**cGMP-dependent protein kinase egl-4 (egl-4), Caenorhabditis elegans [O76360]**

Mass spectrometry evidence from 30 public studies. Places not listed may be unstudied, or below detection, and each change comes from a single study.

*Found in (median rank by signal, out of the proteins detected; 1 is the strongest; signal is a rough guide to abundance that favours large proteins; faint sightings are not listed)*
• dauer larva; no. 280 of 3100 (1 study)
• whole animal; no. 660 of 4700 (4 studies, 640 to 730)
• young adult; no. 670 of 4900 (3 studies, 570 to 750)
• whole body; no. 770 of 5100 (9 studies, middle half 560 to 1500)
• larva; no. 620 of 3300 (1 study)
• whole organism; no. 790 of 4100 (6 studies, 640 to 1100)
• gravid adult; no. 790 of 3400 (1 study)
• L4 larva; no. 880 of 3800 (2 studies, 840 to 910)
• intestine; no. 1100 of 2100 (1 study)
• adult worm; no. 1100 of 2100 (1 study)
• gonad; no. 1700 of 2700 (1 study)

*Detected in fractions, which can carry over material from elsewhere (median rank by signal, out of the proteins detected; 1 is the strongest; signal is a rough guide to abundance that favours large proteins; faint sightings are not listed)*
• whole-animal lysate, insoluble fraction; no. 130 of 2700 (1 study)
• whole animal, insoluble fraction; no. 430 of 3900 (1 study)
• whole-animal lysate, soluble fraction; no. 480 of 4000 (1 study)
• whole animal, polysomes; no. 480 of 2900 (1 study)
• L4 larva, mitochondria; no. 900 of 5900 (1 study)

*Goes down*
• whole daf-2(e1370) mutant Caenorhabditis elegans larvae; L3 larvae (exiting dauer) vs dauer larvae: 3.1x (n=3)
• soluble fraction of lysate from non-synchronized hsp-17 deletion Caenorhabditis elegans heated at 37 °C; added Sip1 vs no added chaperone: 1.6x (n=4)

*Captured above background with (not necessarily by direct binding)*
• immunoprecipitates from wild-type Caenorhabditis elegans at day 5 of adulthood; anti-Lys48-linked polyubiquitin IP vs anti-FLAG control IP: 2.7x (n=3)

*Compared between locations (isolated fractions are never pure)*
• Caenorhabditis elegans; gonad vs intestine, single-worm tissue: 6.8x lower (n=6)
• Caenorhabditis elegans; gonad vs intestine, tissue pooled from five worms: 4x lower (n=4)

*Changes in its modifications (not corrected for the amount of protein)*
• S449 phosphorylation (O76360): L1 larvae of Caenorhabditis elegans; daf-15 knockdown vs control: 2x higher (n=10)